Solute carrier family 25 member 36 (Slc25a36) in Mus musculus

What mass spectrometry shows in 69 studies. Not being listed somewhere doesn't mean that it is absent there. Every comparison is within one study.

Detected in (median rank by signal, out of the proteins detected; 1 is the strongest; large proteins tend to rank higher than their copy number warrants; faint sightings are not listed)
* lung adenocarcinoma cells [rank 800 of 5500 (1 study)]
* kidney tubules [rank 1500 of 6100 (2 studies, 910 to 2200)]
* lens fiber cells [rank 1500 of 2400 (1 study)]
* hippocampus [rank 2800 of 7300 (3 studies, 2600 to 3600)]
* cerebellum [rank 3200 of 6500 (2 studies, 3000 to 3500)]
* kidney [rank 3100 of 5800 (15 studies, middle half 2800 to 3400)]
* neural progenitor cells [rank 3200 of 6300 (1 study)]
* cerebral cortex [rank 3500 of 7100 (2 studies, 2700 to 4300)]
* hypothalamus [rank 3200 of 6000 (1 study)]
* CD8+ T cells [rank 3800 of 7900 (1 study)]
* small intestine epithelium [rank 3100 of 4900 (1 study)]
* kidney glomerulus [rank 4200 of 8800 (1 study)]
* brown adipose tissue [rank 3700 of 6300 (2 studies, 3100 to 4200)]
* spinal cord stem cell cultures [rank 4200 of 7700 (1 study)]
* cardiomyocytes [rank 3700 of 5800 (2 studies, 3200 to 4200)]
* brain [rank 4200 of 7200 (10 studies, middle half 3500 to 4600)]
* brain endothelial cells [rank 4400 of 7200 (1 study)]
* retina [rank 4400 of 7300 (1 study)]
* ovary [rank 4000 of 5900 (1 study)]
* lung [rank 5000 of 9100 (3 studies, 3900 to 5400)]
* striatum [rank 4600 of 7800 (1 study)]
* glomeruli [rank 5200 of 9700 (1 study)]
* diaphragm [rank 4200 of 6100 (1 study)]
* MIN6 cells [rank 5000 of 8300 (1 study)]
* liver [rank 5800 of 11000 (1 study)]
* microglia [rank 4900 of 7400 (3 studies, 4500 to 5400)]
* testis [rank 5100 of 7800 (2 studies, 5000 to 5300)]
* hippocampal neurons [rank 5200 of 8000 (1 study)]
* thalamus [rank 5600 of 8800 (1 study)]
* embryonic fibroblasts [rank 5500 of 8300 (2 studies, 5400 to 5600)]
* primary neurons [rank 6200 of 9200 (1 study)]
* subcutaneous adipose tissue [rank 6000 of 8700 (1 study)]

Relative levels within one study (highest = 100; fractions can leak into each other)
* kidney 100, brain 55, liver 27
* fractions of 4T1 cells: blebbisomes 100, 2800 g pellet 74, motile vesicles 40, large extracellular vesicles 25

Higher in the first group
* membrane fraction of bone marrow cells from INR leukemic mice co-cultured with bone marrow endothelial cells; Compound 27 Elovl1 inhibitor (7 days) vs vehicle: 1.6x (n=3)
* primary CD4+ T cells from mice transduced with an empty vector; CD3/CD28 activation for 24 h vs non-stimulated, empty vector: 2.6x (n=4)
* primary CD4+ T cells from mice transduced with an empty vector; CD3/CD28 activation for 48 h vs non-stimulated, empty vector: 3.9x (n=4)
* kidney of C57BL/6J mice; 4 weeks vs 1 week of age: 2.1x (n=10)
* allograft tumors of mouse melanoma cells grown in C57BL/6 mice; Ndufs4 knockout vs non-targeting control: 1.5x (n=4)
* testis of six-week-old male C57 mice; NHWD870 (4 mg/kg, 3 weeks) vs untreated: 1.6x (n=3)

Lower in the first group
* EpCAM+ colonic epithelial cells sorted from distal colon of C57BL/6 mice; wild-type C. rodentium-attached cells (6 dpi) vs uninfected: 1.8x (n=3)
* EpCAM+ colonic epithelial cells sorted from distal colon of C57BL/6 mice; CRM12 C. rodentium-attached cells (6 dpi) vs uninfected: 1.4x (n=3)
* immortalized adult-derived mouse microglial (IMG) cells; LPS (24 h) vs untreated, in wild type cells: 1.7x (n=3)
* oocytes isolated from mouse ovaries; postnatal day 15 vs day 10: 1.7x (n=6)
* sorted male germ cells from mouse testis; early diplotene vs late pachytene spermatocytes: quantified only in Late pachytene (n=3)

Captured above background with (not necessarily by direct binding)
* streptavidin pull-downs of biotinylated proteins from isolated cortical blood vessels of adult mice with astrocyte-specific AAV expression; astrocyte TurboID endfoot pull-down vs tdTomato control pull-down, both PBS-injected: quantified only in TurboID PBS (n=3)

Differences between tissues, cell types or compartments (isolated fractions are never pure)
* Mus musculus; kidney vs brain: 2.8x higher (n=2)
* Mus musculus; kidney vs brain: 1.8x higher (n=2)
* Mus musculus; liver vs brain: 2.1x lower (n=2)
* Mus musculus; lung vs kidney: quantified only in kidney (n=3)